Danio rerio Condensin-2 complex subunit D3 (ncapd3)

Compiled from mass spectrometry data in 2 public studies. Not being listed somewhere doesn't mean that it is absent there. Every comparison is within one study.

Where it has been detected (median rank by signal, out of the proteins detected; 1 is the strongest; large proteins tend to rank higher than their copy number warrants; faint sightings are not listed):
  larval trunk — rank 3000 of 5700 (1 study)
  PAC2 cells — rank 3800 of 6400 (1 study)

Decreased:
  zebrafish PAC2 embryonic cell line cultured cells | day 14 (stationary phase) vs day 8 (exponential phase) | 3.6-fold (n=4)
  zebrafish PAC2 embryonic cell line cultured cells | day 28 (late stationary phase) vs day 4 (early exponential phase) | 4.2-fold (n=3)
  zebrafish PAC2 embryonic cell line cultured cells | day 18 (early stationary phase) vs day 7 (mid-exponential phase) | 3.4-fold (n=3)